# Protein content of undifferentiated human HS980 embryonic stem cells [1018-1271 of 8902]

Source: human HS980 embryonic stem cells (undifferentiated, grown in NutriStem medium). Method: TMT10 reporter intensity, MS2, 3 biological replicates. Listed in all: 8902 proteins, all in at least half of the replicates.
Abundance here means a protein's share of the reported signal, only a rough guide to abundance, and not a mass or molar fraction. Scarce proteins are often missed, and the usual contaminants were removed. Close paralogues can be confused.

Gene name,Accession,Protein,Amount (ppm)
PSAP,P07602,Prosaposin,250
LRRN1,Q6UXK5,Leucine-rich repeat neuronal protein 1,250
AKAP13,Q12802,A-kinase anchor protein 13,250
PGRMC1,O00264,Membrane-associated progesterone receptor component 1,250
COPS3,Q9UNS2,COP9 signalosome complex subunit 3,250
CNN3,Q15417,Calponin-3,250
SRPRA,P08240,Signal recognition particle receptor subunit alpha,250
ACOT7,O00154,Cytosolic acyl coenzyme A thioester hydrolase,250
EIF3H,O15372,Eukaryotic translation initiation factor 3 subunit H,250
CCDC124,Q96CT7,Coiled-coil domain-containing protein 124,250
CUL2,Q13617,Cullin-2,250
GEMIN4,P57678,Gem-associated protein 4,250
TRMT10C,Q7L0Y3,tRNA methyltransferase 10 homolog C,250
RBBP7,Q16576,Histone-binding protein RBBP7,240
CLASP2,E7ERI8,CLIP-associating protein 1,240
ALYREF,Q86V81,THO complex subunit 4,240
SDHA,P31040,"Succinate dehydrogenase [ubiquinone] flavoprotein subunit, mitochondrial",240
WDR75,Q8IWA0,WD repeat-containing protein 75,240
COX4I1,P13073,"Cytochrome c oxidase subunit 4 isoform 1, mitochondrial",240
PITPNB,P48739,Phosphatidylinositol transfer protein beta isoform,240
LRRC40,Q9H9A6,Leucine-rich repeat-containing protein 40,240
CAPZB,P47756,F-actin-capping protein subunit beta,240
NOL11,Q9H8H0,Nucleolar protein 11,240
GRPEL1,Q9HAV7,"GrpE protein homolog 1, mitochondrial",240
ARPC2,O15144,Actin-related protein 2/3 complex subunit 2,240
DNMT3A,Q9Y6K1,DNA (cytosine-5)-methyltransferase 3A,240
LETM1,O95202,Mitochondrial proton/calcium exchanger protein,240
HADHB,P55084,"Trifunctional enzyme subunit beta, mitochondrial",240
RPS27L,Q71UM5,Ribosomal protein eS27-like,240
SF3A3,Q12874,Splicing factor 3A subunit 3,240
HNRNPUL2,Q1KMD3,Heterogeneous nuclear ribonucleoprotein U-like protein 2,240
CRMP1,E9PD68,Dihydropyrimidinase-related protein 1,240
FKBP8,Q14318,Peptidyl-prolyl cis-trans isomerase FKBP8,240
MAPKAPK2,P49137,MAP kinase-activated protein kinase 2,240
ATP13A1,Q9HD20,Endoplasmic reticulum transmembrane helix translocase,240
SOX2,P48431,Transcription factor SOX-2,240
SAFB2,Q14151,Scaffold attachment factor B2,240
PALM2AKAP2,Q9Y2D5,PALM2-AKAP2 fusion protein,240
SUMO1,P63165,Small ubiquitin-related modifier 1,240
TACC3,Q9Y6A5,Transforming acidic coiled-coil-containing protein 3,240
HIP1,O00291,Huntingtin-interacting protein 1,240
ARFIP1,P53367,Arfaptin-1,240
CASK,O14936,Peripheral plasma membrane protein CASK,240
CRABP1,P29762,Cellular retinoic acid-binding protein 1,240
NUP210,Q8TEM1,Nuclear pore membrane glycoprotein 210,240
COPS4,Q9BT78,COP9 signalosome complex subunit 4,240
RRP1,P56182,Ribosomal RNA processing protein 1 homolog A,240
AK2,P54819,"Adenylate kinase 2, mitochondrial",240
MARCKSL1,P49006,MARCKS-related protein,240
NAA10,P41227,N-alpha-acetyltransferase 10,240
KIF21A,Q7Z4S6,Kinesin-like protein KIF21A,240
TXNL1,O43396,Thioredoxin-like protein 1,240
MAP1S,Q66K74,Microtubule-associated protein 1S,240
ARHGAP35,Q9NRY4,Rho GTPase-activating protein 35,240
PLEKHA5,Q9HAU0,Pleckstrin homology domain-containing family A member 5,240
USP48,Q86UV5,Ubiquitin carboxyl-terminal hydrolase 48,240
RNF40,O75150,E3 ubiquitin-protein ligase BRE1B,240
RPL36,Q9Y3U8,Large ribosomal subunit protein eL36,240
RPL18A,Q02543,Large ribosomal subunit protein eL20,240
CTR9,Q6PD62,RNA polymerase-associated protein CTR9 homolog,240
UBAP2,Q5T6F2,Ubiquitin-associated protein 2,240
ACAT2,Q9BWD1,"Acetyl-CoA acetyltransferase, cytosolic",240
COL12A1,Q99715,Collagen alpha-1(XII) chain,240
MAD1L1,Q9Y6D9,Mitotic spindle assembly checkpoint protein MAD1,240
SLC25A24,Q6NUK1,Mitochondrial adenyl nucleotide antiporter SLC25A24,240
PGM1,P36871,Phosphoglucomutase-1,240
YME1L1,Q96TA2,ATP-dependent zinc metalloprotease YME1L1,240
NOL6,Q9H6R4,Nucleolar protein 6,240
TCEA1,P23193,Transcription elongation factor A protein 1,240
PHF5A,Q7RTV0,PHD finger-like domain-containing protein 5A,230
CAPZA1,P52907,F-actin-capping protein subunit alpha-1,230
ERLIN2,O94905,Erlin-2,230
USP11,P51784,Ubiquitin carboxyl-terminal hydrolase 11,230
SMARCAD1,Q9H4L7,SWI/SNF-related matrix-associated actin-dependent regulator of chromatin subfamily A containing DEAD/H box 1,230
GRSF1,Q12849,G-rich sequence factor 1,230
GAK,O14976,Cyclin-G-associated kinase,230
THUMPD1,Q9NXG2,THUMP domain-containing protein 1,230
PFKM,P08237,"ATP-dependent 6-phosphofructokinase, muscle type",230
IK,Q13123,Protein Red,230
BANF1,O75531,Barrier-to-autointegration factor,230
MYLK,Q15746,"Myosin light chain kinase, smooth muscle",230
PRPF3,O43395,U4/U6 small nuclear ribonucleoprotein Prp3,230
LUC7L3,O95232,Luc7-like protein 3,230
FNBP1L,Q5T0N5,Formin-binding protein 1-like,230
CUL5,Q93034,Cullin-5,230
ARHGAP1,Q07960,Rho GTPase-activating protein 1,230
CSNK2A1/CSNK2A3,P68400,Casein kinase II subunit alpha,230
CBX5,P45973,Chromobox protein homolog 5,230
NUCB1,Q02818,Nucleobindin-1,230
ARMCX2,Q7L311,Armadillo repeat-containing X-linked protein 2,230
EBNA1BP2,Q99848,Probable rRNA-processing protein EBP2,230
HNRNPLL,Q8WVV9,Heterogeneous nuclear ribonucleoprotein L-like,230
EMC1,Q8N766,ER membrane protein complex subunit 1,230
MYH14,Q7Z406,Myosin-14,230
CHAF1A,Q13111,Chromatin assembly factor 1 subunit A,230
SACS,Q9NZJ4,Sacsin,230
TMOD3,Q9NYL9,Tropomodulin-3,230
RAI14,Q9P0K7,Ankycorbin,230
PHIP,Q8WWQ0,PH-interacting protein,230
RPS13,P62277,Small ribosomal subunit protein uS15,230
KRT7,P08729,"Keratin, type II cytoskeletal 7",230
PNP,P00491,Purine nucleoside phosphorylase,230
RPL35A,P18077,Large ribosomal subunit protein eL33,230
KPNA4,O00629,Importin subunit alpha-3,230
GPD2,P43304,"Glycerol-3-phosphate dehydrogenase, mitochondrial",230
RPS23,P62266,Small ribosomal subunit protein uS12,230
PLRG1,O43660,Pleiotropic regulator 1,230
SORD,Q00796,Sorbitol dehydrogenase,230
GLRX3,O76003,Glutaredoxin-3,230
BUB3,O43684,Mitotic checkpoint protein BUB3,230
ATP5F1C,P36542,"ATP synthase F(1) complex subunit gamma, mitochondrial",230
VASP,P50552,Vasodilator-stimulated phosphoprotein,230
THBS1,P07996,Thrombospondin-1,230
CSPG4,Q6UVK1,Chondroitin sulfate proteoglycan 4,230
ANXA3,P12429,Annexin A3,230
DDX10,Q13206,Probable ATP-dependent RNA helicase DDX10,230
DOCK7,Q96N67,Dedicator of cytokinesis protein 7,230
DHX38,Q92620,Pre-mRNA-splicing factor ATP-dependent RNA helicase PRP16,230
CARM1,Q86X55,Histone-arginine methyltransferase CARM1,230
DDX20,Q9UHI6,Probable ATP-dependent RNA helicase DDX20,230
SEPTIN2,Q15019,Septin-2,230
BASP1,P80723,Brain acid soluble protein 1,230
MVP,Q14764,Major vault protein,230
TOMM40,O96008,Mitochondrial import receptor subunit TOM40 homolog,230
PSMC4,P43686,26S proteasome regulatory subunit 6B,230
TTC1,Q99614,Tetratricopeptide repeat protein 1,230
CIP2A,Q8TCG1,Protein CIP2A,230
SCRIB,Q14160,Protein scribble homolog,220
BSG,P35613,Basigin,220
RAB6A,P20340,Ras-related protein Rab-6A,220
TNPO3,Q9Y5L0,Transportin-3,220
SNRNP40,Q96DI7,U5 small nuclear ribonucleoprotein 40 kDa protein,220
ABCB7,O75027,"Iron-sulfur clusters transporter ABCB7, mitochondrial",220
AP2B1,P63010,AP-2 complex subunit beta,220
CUL4A,Q13619,Cullin-4A,220
ITSN1,Q15811,Intersectin-1,220
TRRAP,Q9Y4A5,Transformation/transcription domain-associated protein,220
RFC2,P35250,Replication factor C subunit 2,220
TSNAX,Q99598,Translin-associated protein X,220
ESRP1,Q6NXG1,Epithelial splicing regulatory protein 1,220
UBE4B,O95155,Ubiquitin conjugation factor E4 B,220
CTPS2,Q9NRF8,CTP synthase 2,220
MLEC,Q14165,Malectin,220
PFDN2,Q9UHV9,Prefoldin subunit 2,220
DLAT,P10515,"Dihydrolipoyllysine-residue acetyltransferase component of pyruvate dehydrogenase complex, mitochondrial",220
TXN,P10599,Thioredoxin,220
PWP2,Q15269,Periodic tryptophan protein 2 homolog,220
EPB41,P11171,Protein 4.1,220
PXDN,Q92626,Peroxidasin homolog,220
PHF6,Q8IWS0,PHD finger protein 6,220
MAP7D3,Q8IWC1,MAP7 domain-containing protein 3,220
UQCRB,P14927,Cytochrome b-c1 complex subunit 7,220
SCRN1,Q12765,Secernin-1,220
PPP1R10,Q96QC0,Serine/threonine-protein phosphatase 1 regulatory subunit 10,220
CERT1,Q9Y5P4,Ceramide transfer protein,220
SART1,O43290,U4/U6.U5 tri-snRNP-associated protein 1,220
ZC3H11A,O75152,Zinc finger CCCH domain-containing protein 11A,220
LRRC59,Q96AG4,Leucine-rich repeat-containing protein 59,220
STK26,Q9P289,Serine/threonine-protein kinase 26,220
PDXDC1,Q6P996,Pyridoxal-dependent decarboxylase domain-containing protein 1,220
FBL,P22087,rRNA 2'-O-methyltransferase fibrillarin,220
RPF2,Q9H7B2,Ribosome production factor 2 homolog,220
NUP54,Q7Z3B4,Nucleoporin p54,220
LBR,Q14739,Delta(14)-sterol reductase LBR,220
LMCD1,Q9NZU5,LIM and cysteine-rich domains protein 1,220
UPF2,Q9HAU5,Regulator of nonsense transcripts 2,220
OSBP,P22059,Oxysterol-binding protein 1,220
RPL29,P47914,Large ribosomal subunit protein eL29,220
ORC3,Q9UBD5,Origin recognition complex subunit 3,220
PTPN11,Q06124,Tyrosine-protein phosphatase non-receptor type 11,220
NIFK,Q9BYG3,MKI67 FHA domain-interacting nucleolar phosphoprotein,220
SBDS,Q9Y3A5,Ribosome maturation protein SBDS,220
G3BP2,Q9UN86,Ras GTPase-activating protein-binding protein 2,220
NUP160,Q12769,Nuclear pore complex protein Nup160,220
SHTN1,A0MZ66,Shootin-1,220
WBP11,Q9Y2W2,WW domain-binding protein 11,220
POLR1E,Q9GZS1,DNA-directed RNA polymerase I subunit RPA49,220
RBM15,Q96T37,RNA-binding protein 15,220
PREP,P48147,Prolyl endopeptidase,220
ATP5PO,P48047,"ATP synthase peripheral stalk subunit OSCP, mitochondrial",220
ETFA,P13804,"Electron transfer flavoprotein subunit alpha, mitochondrial",220
SMG1,Q96Q15,Serine/threonine-protein kinase SMG1,220
SUB1,P53999,Activated RNA polymerase II transcriptional coactivator p15,220
SWAP70,Q9UH65,Switch-associated protein 70,220
EIF2AK4,Q9P2K8,eIF-2-alpha kinase GCN2,220
RBBP6,Q7Z6E9,E3 ubiquitin-protein ligase RBBP6,220
VPS35,Q96QK1,Vacuolar protein sorting-associated protein 35,220
RUFY1,Q96T51,RUN and FYVE domain-containing protein 1,220
CHAMP1,Q96JM3,Chromosome alignment-maintaining phosphoprotein 1,220
ZW10,O43264,Centromere/kinetochore protein zw10 homolog,220
ARF1,P84077,ADP-ribosylation factor 1,220
SDAD1,Q9NVU7,Protein SDA1 homolog,220
H1-10,Q92522,Histone H1.10,220
VAT1,Q99536,Synaptic vesicle membrane protein VAT-1 homolog,220
MRE11,P49959,Double-strand break repair protein MRE11,220
CALU,O43852,Calumenin,220
USP15,Q9Y4E8,Ubiquitin carboxyl-terminal hydrolase 15,220
UQCRC1,P31930,"Cytochrome b-c1 complex subunit 1, mitochondrial",220
CBX1,P83916,Chromobox protein homolog 1,220
ATP6V1C1,P21283,V-type proton ATPase subunit C 1,210
APEX1,P27695,DNA repair nuclease/redox regulator APEX1,210
PUS7,Q96PZ0,Pseudouridylate synthase 7 homolog,210
RFC5,P40937,Replication factor C subunit 5,210
MYO1E,Q12965,Unconventional myosin-Ie,210
KIFBP,Q96EK5,KIF-binding protein,210
RFC3,P40938,Replication factor C subunit 3,210
ECHS1,P30084,"Enoyl-CoA hydratase, mitochondrial",210
LPP,Q93052,Lipoma-preferred partner,210
ATP1B3,P54709,Sodium/potassium-transporting ATPase subunit beta-3,210
PGM3,O95394,Phosphoacetylglucosamine mutase,210
FREM2,Q5SZK8,FRAS1-related extracellular matrix protein 2,210
AGO2,Q9UKV8,Protein argonaute-2,210
TMTC3,Q6ZXV5,Protein O-mannosyl-transferase TMTC3,210
TEX10,Q9NXF1,Testis-expressed protein 10,210
APMAP,Q9HDC9,Adipocyte plasma membrane-associated protein,210
BCCIP,Q9P287,BRCA2 and CDKN1A-interacting protein,210
PTPN13,Q12923,Tyrosine-protein phosphatase non-receptor type 13,210
CLTA,P09496,Clathrin light chain A,210
TPM4,P67936,Tropomyosin alpha-4 chain,210
SUCLG2,Q96I99,"Succinate--CoA ligase [GDP-forming] subunit beta, mitochondrial",210
NXF1,Q9UBU9,Nuclear RNA export factor 1,210
SYAP1,Q96A49,Synapse-associated protein 1,210
CNOT3,O75175,CCR4-NOT transcription complex subunit 3,210
PPIL4,Q8WUA2,Peptidyl-prolyl cis-trans isomerase-like 4,210
RBM19,Q9Y4C8,Probable RNA-binding protein 19,210
CBS,P35520,Cystathionine beta-synthase,210
ZNF217,O75362,Zinc finger protein 217,210
GNPDA1,P46926,Glucosamine-6-phosphate deaminase 1,210
CROCC,Q5TZA2,Rootletin,210
KIF2A,O00139,Kinesin-like protein KIF2A,210
XPOT,O43592,Exportin-T,210
MAP7,Q14244,Ensconsin,210
RBM34,P42696,RNA-binding protein 34,210
COL6A1,P12109,Collagen alpha-1(VI) chain,210
APRT,P07741,Adenine phosphoribosyltransferase,210
SACM1L,Q9NTJ5,Phosphatidylinositol-3-phosphatase SAC1,210
MYO1C,O00159,Unconventional myosin-Ic,210
COPS2,P61201,COP9 signalosome complex subunit 2,210
HPRT1,P00492,Hypoxanthine-guanine phosphoribosyltransferase,210
GTF2F2,P13984,General transcription factor IIF subunit 2,210
EHMT2,Q96KQ7,Histone-lysine N-methyltransferase EHMT2,210
ZMPSTE24,O75844,CAAX prenyl protease 1 homolog,210
PPP2R5D,Q14738,Serine/threonine-protein phosphatase 2A 56 kDa regulatory subunit delta isoform,210
ITGAV,P06756,Integrin alpha-V,210
TBCD,Q9BTW9,Tubulin-specific chaperone D,210
MME,P08473,Neprilysin,210
NCDN,Q9UBB6,Neurochondrin,210
H1-4,P10412,Histone H1.4,210
NOP14,P78316,Nucleolar protein 14,210
LIN28B,A0A1B0GVD3,Lin-28 homolog B,210
BLMH,Q13867,Bleomycin hydrolase,210
PALS2,Q9NZW5,Protein PALS2,210
CENPE,Q02224,Centromere-associated protein E,210
ALDOC,P09972,Fructose-bisphosphate aldolase C,210